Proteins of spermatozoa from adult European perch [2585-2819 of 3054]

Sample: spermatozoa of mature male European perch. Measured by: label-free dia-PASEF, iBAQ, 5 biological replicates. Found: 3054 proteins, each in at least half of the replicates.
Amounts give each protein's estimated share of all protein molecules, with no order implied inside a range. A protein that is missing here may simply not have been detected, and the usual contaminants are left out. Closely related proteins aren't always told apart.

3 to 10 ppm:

| gene or accession | description |
| --- | --- |
| A0A484C2L7 | Inactive rhomboid protein |
| A0A484C3F7 | E3 ubiquitin-protein ligase |
| A0A484C3U3 | Rho-GAP domain-containing protein |
| A0A484C4G8 | protein-tyrosine-phosphatase |
| A0A484C7M5 | Phosphoinositide phospholipase C |
| A0A484C8T3 | LsmAD domain-containing protein |
| A0A484C8Z0 | PHD-type domain-containing protein |
| A0A484C900 | Delphilin |
| A0A484C9U5 | Vacuolar protein sorting-associated protein 18 homolog |
| A0A484CAF0 | RING-type domain-containing protein |
| A0A484CCT3 | CSD domain-containing protein |
| A0A484CEF9 | ASD2 domain-containing protein |
| A0A484CI24 | C2H2-type domain-containing protein |
| A0A484CIF1 | WD repeat-containing protein 91 |
| A0A484CIJ9 | DUF4683 domain-containing protein |
| A0A484CK15 | DNA 3'-5' helicase |
| A0A484CMT4 | SH3 and PX domain-containing protein 2B |
| A0A484CPW6 | Histone-lysine N-methyltransferase ASH1L |
| A0A484CQ27 | Rho-associated protein kinase |
| A0A484CSX8 | AF4/FMR2 C-terminal homology domain-containing protein |
| A0A484CTM2 | Tr-type G domain-containing protein |
| A0A484CTX5 | Voltage-dependent calcium channel alpha-1 subunit IQ domain-containing protein |
| A0A484CUD3 | Nucleoprotein TPR |
| A0A484D001 | C2 domain-containing protein |
| A0A484D0G8 | RING-type E3 ubiquitin transferase |
| A0A484D2D9 | NAD(P)H oxidase (H2O2-forming) |
| A0A484D2P8 | Tight junction protein ZO-1-like |
| A0A484D389 | Enhancer of mRNA-decapping protein 4 |
| A0A484D412 | VPS9 domain-containing protein |
| A0A484D4B0 | SEC7 domain-containing protein |
| A0A484D556 | Intraflagellar transport protein 122 homolog |
| A0A484D6D5 | Uncharacterized protein |
| A0A484D885 | Zyxin |
| A0A484D9P4 | Maestro heat-like repeat-containing protein family member 1 |
| A0A484DA78 | C2H2-type domain-containing protein |
| A0A484DCM7 | AAA+ ATPase domain-containing protein |
| A0A484DDC2 | WD repeat and FYVE domain containing 3 |
| A0A484DDH4 | Ubiquitin carboxyl-terminal hydrolase 48 |
| A0A484DDN8 | Peptidase C80 domain-containing protein |
| A0A484DE01 | AAA+ ATPase domain-containing protein |
| A0A484DG66 | SEC7 domain-containing protein |
| A0A484DIC9 | Rho guanine nucleotide exchange factor 12 |
| A0A484DKM0 | histone acetyltransferase |
| A0A484DL77 | Nucleosome-remodeling factor subunit BPTF |
| A0A484DMT6 | Tyrosine-protein kinase receptor |
| A0A484DMV3 | LIM zinc-binding domain-containing protein |
| A0A484DNH8 | Uncharacterized protein |
| A0A484DNM0 | RNA helicase |
| A0A484DNS2 | PPM-type phosphatase domain-containing protein |
| A0A484DPB3 | DNA replication ATP-dependent helicase/nuclease |
| A0A484DPH2 | A-kinase anchor protein 13 |
| A0A484DQA2 | DNA helicase |
| A0A484DSR6 | RWD domain-containing protein |
| A0A6A5DRW1 | Signal-induced proliferation-associated 1-like protein 2 |
| A0A6A5DS06 | BTAF1 RNA polymerase II, B-TFIID transcription factor-associated |
| A0A6A5DTX8 | UNC80 domain-containing protein |
| A0A6A5DV91 | Rap-GAP domain-containing protein |
| A0A6A5DW30 | BCL-6 corepressor non-ankyrin-repeat domain-containing protein |
| A0A6A5E192 | Tensin-1 |
| A0A6A5E1P3 | Receptor protein-tyrosine kinase |
| A0A6A5E1T7 | Centrosome and spindle pole-associated protein 1 |
| A0A6A5E278 | Zinc finger piccolo-type domain-containing protein |
| A0A6A5E3V1 | Myelin transcription factor 1 domain-containing protein |
| A0A6A5E3W0 | Extended synaptotagmin-2 |
| A0A6A5E403 | PDZ domain-containing protein |
| A0A6A5E4P7 | Uncharacterized protein |
| A0A6A5E4Z1 | Polycystin-1-like |
| A0A6A5E563 | Tensin-3 |
| A0A6A5E685 | TOG domain-containing protein |
| A0A6A5E7H1 | Phospholipase |
| A0A6A5EAU2 | Protein kinase domain-containing protein |
| A0A6A5EAU4 | Uncharacterized protein |
| A0A6A5EBM1 | PX domain-containing protein |
| A0A6A5ECI0 | SH3 domain-containing protein |
| A0A6A5ECJ1 | Calponin-homology (CH) domain-containing protein |
| A0A6A5EDB3 | Multiple PDZ domain protein |
| A0A6A5EE97 | C2H2-type domain-containing protein |
| A0A6A5EF27 | Neurobeachin-like protein 2 |
| A0A6A5EFW2 | Integrator complex subunit 1 RPB2-binding domain-containing protein |
| A0A6A5EGS1 | A kinase (PRKA) anchor protein 6 |
| A0A6A5EH29 | E3 ubiquitin-protein ligase |
| A0A6A5EIC6 | K Homology domain-containing protein |
| A0A6A5EII9 | Dystonin |
| A0A6A5EIJ5 | acetyl-CoA carboxylase |
| A0A6A5EIN5 | TBC1 domain family member 8B |
| A0A6A5EJM9 | DNA polymerase zeta catalytic subunit |
| A0A6A5EKL5 | Clathrin heavy chain |
| A0A6A5EKN7 | Protein Z, vitamin K-dependent plasma glycoprotein a |
| A0A6A5ELF6 | CARD domain-containing protein |
| A0A6A5ELV2 | Kinesin motor domain-containing protein |
| A0A6A5EN59 | SAM-dependent MTase RsmB/NOP-type domain-containing protein |
| A0A6A5EPN5 | Myosin motor domain-containing protein |
| A0A6A5EPS7 | Strawberry notch AAA domain-containing protein |
| A0A6A5ERU8 | RUN domain-containing protein |
| A0A6A5ETC6 | JmjC domain-containing protein |
| A0A6A5EU56 | E3 ubiquitin-protein ligase UHRF1 |
| A0A6A5EYW1 | Teneurin-4 |
| A0A6A5EYX2 | Myosin motor domain-containing protein |
| A0A6A5EYY9 | Ras-GAP domain-containing protein |
| A0A6A5F0W3 | Unc-13 homolog A |
| A0A6A5F1W3 | Dopey N-terminal domain-containing protein |
| A0A6A5F1Y9 | Collagen IV NC1 domain-containing protein |
| A0A6A5F231 | C2H2-type domain-containing protein |
| A0A6A5F3C5 | Contactin-associated protein-like 4 |
| A0A6A5F466 | adenylate cyclase |
| A0A6A5F5E5 | Rho GTPase-activating protein 21 |
| A0A6A5F6C3 | Fanconi anaemia group A protein N-terminal domain-containing protein |
| A0A6A5F727 | CYRIA/CYRIB Rac1 binding domain-containing protein |
| A0A6A5F8B1 | Rho-GAP domain-containing protein |
| A0A6A5F8R1 | Ubiquitin carboxyl-terminal hydrolase |
| A0A6A5F958 | Pleckstrin homology domain-containing family G member 4B |
| A0A6A5FCD8 | Msx2-interacting protein |
| A0A6A5FCN5 | FYVE, RhoGEF and PH domain-containing protein 4 |
| A0A6A5FCP8 | Ras-GAP domain-containing protein |
| A0A6A5FD07 | DUF3715 domain-containing protein |
| A0A6A5FFI1 | [histone H3]-trimethyl-L-lysine(4) demethylase |
| A0A6A5FG21 | Myelin transcription factor 1 domain-containing protein |
| A0A6A5FG78 | Sushi domain-containing protein 1 |
| A0A6A5FGZ4 | Laminin subunit beta-3 |
| A0A6A5FH70 | Patatin-like phospholipase domain containing 6 |
| A0A6A5FH85 | ABC transporter domain-containing protein |
| A0A6A5FIG6 | Kinesin motor domain-containing protein |
| A0A6A5FJD7 | Phosphatidylinositol-3-phosphate phosphatase |
| A0A6A5FK23 | Kinesin-like protein |
| A0A6A5FM10 | E3 ubiquitin-protein ligase |
| A0A6A5FMA0 | Nck-associated protein 1-like |
| A0A6A5FNJ8 | ASPIC/UnbV domain-containing protein |
| A0A6A5FPC9 | VIT domain-containing protein |
| A0A6A5FPI5 | Orc1-like AAA ATPase domain-containing protein |
| A0A6A5FQA0 | Slit homolog 2 (Drosophila) |
| A0A6A5FSK1 | Teneurin-3-like |
| EPR50_G00009780 | Vacuolar protein sorting 13 homolog C |
| EPR50_G00010380 | microtubule-severing ATPase |
| EPR50_G00012620 | Phosphodiesterase |
| EPR50_G00015480 | SH3 domain-containing protein |
| EPR50_G00016910 | Rab-GAP TBC domain-containing protein |
| EPR50_G00019530 | SH3 domain-containing protein |
| EPR50_G00021640 | Matrin-type domain-containing protein |
| EPR50_G00022720 | Tower domain-containing protein |
| EPR50_G00024600 | Phosphoinositide phospholipase C |
| EPR50_G00025770 | Double-strand break repair protein |
| EPR50_G00040080 | Collagen alpha-1(VII) chain-like |
| EPR50_G00053340 | RNA uridylyltransferase |
| EPR50_G00057340 | Regulator of G-protein signaling 3 |
| EPR50_G00058200 | Anaphylatoxin-like domain-containing protein |
| EPR50_G00060830 | RNA helicase |
| EPR50_G00065200 | UDENN domain-containing protein |
| EPR50_G00066000 | NTR domain-containing protein |
| EPR50_G00071900 | VWFA domain-containing protein |
| EPR50_G00073150 | Uncharacterized protein |
| EPR50_G00079470 | Msx2-interacting protein |
| EPR50_G00079800 | Agrin |
| EPR50_G00083310 | A-kinase anchor protein 13-like |
| EPR50_G00084040 | NEDD4-binding protein 1 |
| EPR50_G00086070 | FA complementation group I |
| EPR50_G00097450 | Histone-lysine N-methyltransferase, H3 lysine-79 specific |
| EPR50_G00099020 | Unconventional myosin-IXb |
| EPR50_G00113250 | Titin |
| EPR50_G00125890 | SH3 domain-containing protein |
| EPR50_G00132690 | Laminin IV type A domain-containing protein |
| EPR50_G00136910 | PH domain-containing protein |
| EPR50_G00160740 | HP domain-containing protein |
| EPR50_G00176310 | PH domain-containing protein |
| EPR50_G00176470 | ARID domain-containing protein |
| EPR50_G00176560 | Vitrin |
| EPR50_G00183400 | ribonuclease H |
| EPR50_G00186060 | Bromo domain-containing protein |
| EPR50_G00188590 | ZZ-type domain-containing protein |
| EPR50_G00191120 | Centromere protein J C-terminal domain-containing protein |
| EPR50_G00194640 | Collagen IV NC1 domain-containing protein |
| EPR50_G00201960 | Beta/gamma crystallin 'Greek key' domain-containing protein |
| EPR50_G00209770 | Vitellogenin domain-containing protein |
| EPR50_G00222500 | Rho GTPase-activating protein 29 |
| EPR50_G00233220 | Protein MCM10 homolog |
| EPR50_G00235830 | CARD domain-containing protein |
| EPR50_G00244410 | Adenomatous polyposis coli protein basic domain-containing protein |
| PFLUV_G00004270 | B-block binding subunit of TFIIIC domain-containing protein |
| PFLUV_G00007700 | ubiquitinyl hydrolase 1 |
| PFLUV_G00015580 | Collagen IV NC1 domain-containing protein |
| PFLUV_G00021370 | DH domain-containing protein |
| PFLUV_G00023790 | Phosphoinositide phospholipase C |
| PFLUV_G00024400 | FMP27/BLTP2/Hobbit GFWDK motif-containing RBG unit domain-containing protein |
| PFLUV_G00032680 | RFX-type winged-helix domain-containing protein |
| PFLUV_G00037000 | VLIG-type G domain-containing protein |
| PFLUV_G00038010 | EMI domain-containing protein |
| PFLUV_G00051870 | Rap-GAP domain-containing protein |
| PFLUV_G00061920 | Serine/threonine-protein kinase TOR |
| PFLUV_G00063100 | Calcium-transporting ATPase |
| PFLUV_G00068160 | Poly [ADP-ribose] polymerase |
| PFLUV_G00068250 | Tankyrase 1-binding protein C-terminal domain-containing protein |
| PFLUV_G00082060 | AAA+ ATPase domain-containing protein |
| PFLUV_G00084670 | DNA repair and recombination protein RAD54B |
| PFLUV_G00091120 | VWFA domain-containing protein |
| PFLUV_G00091540 | Thyroglobulin |
| PFLUV_G00092690 | protein-tyrosine-phosphatase |
| PFLUV_G00098640 | Glycoside hydrolase family 65 central catalytic domain-containing protein |
| PFLUV_G00105460 | Adenomatous polyposis coli protein basic domain-containing protein |
| PFLUV_G00116050 | Uncharacterized protein |
| PFLUV_G00120570 | G protein-regulated inducer of neurite outgrowth C-terminal domain-containing protein |
| PFLUV_G00131120 | SAP domain-containing protein |
| PFLUV_G00136160 | Eukaryotic translation initiation factor 4 gamma 1-like |
| PFLUV_G00146220 | Collagen IV NC1 domain-containing protein |
| PFLUV_G00148940 | Trichohyalin-like |
| PFLUV_G00149510 | Phosphoinositide phospholipase C |
| PFLUV_G00150240 | Ig-like domain-containing protein |
| PFLUV_G00163880 | Uncharacterized protein |
| PFLUV_G00165050 | Peroxisome proliferator-activated receptor gamma coactivator 1-alpha |
| PFLUV_G00167180 | protein kinase C |
| PFLUV_G00168690 | IRS-type PTB domain-containing protein |
| PFLUV_G00172880 | Phosphoinositide 3-kinase regulatory subunit 5 |
| PFLUV_G00180590 | SAM domain-containing protein |
| PFLUV_G00192180 | Fibronectin type-III domain-containing protein |
| PFLUV_G00194140 | Myosin motor domain-containing protein |
| PFLUV_G00199010 | Histone-lysine N-methyltransferase |
| PFLUV_G00199890 | Laminin G domain-containing protein |
| PFLUV_G00204300 | PID domain-containing protein |
| PFLUV_G00208370 | Myb-like domain-containing protein |
| PFLUV_G00210150 | Kinesin motor domain-containing protein |
| PFLUV_G00213720 | Utrophin |
| PFLUV_G00219060 | NTR domain-containing protein |
| PFLUV_G00221680 | Ryanodine receptor 2 |
| PFLUV_G00223400 | Ligand-dependent nuclear receptor corepressor-like protein |
| PFLUV_G00224750 | Srp40 C-terminal domain-containing protein |
| PFLUV_G00228950 | Protein Jade-1 |
| PFLUV_G00231040 | Spectrin beta chain |
| PFLUV_G00231310 | Serine/threonine-protein kinase ATR |
| PFLUV_G00237920 | Mitogen-activated protein kinase binding protein 1 |
| PFLUV_G00240140 | Helicase ATP-binding domain-containing protein |
| PFLUV_G00245220 | DNA topoisomerase 2 |
| PFLUV_G00245410 | Uncharacterized protein |
| PFLUV_G00248770 | Ryanodine receptor 2 |
| PFLUV_G00253370 | PDZ domain-containing protein |
| PFLUV_G00262990 | Protein phosphatase 1 regulatory subunit |
| PFLUV_G00269370 | B30.2/SPRY domain-containing protein |
| PFLUV_G00276720 | EGF-like domain-containing protein |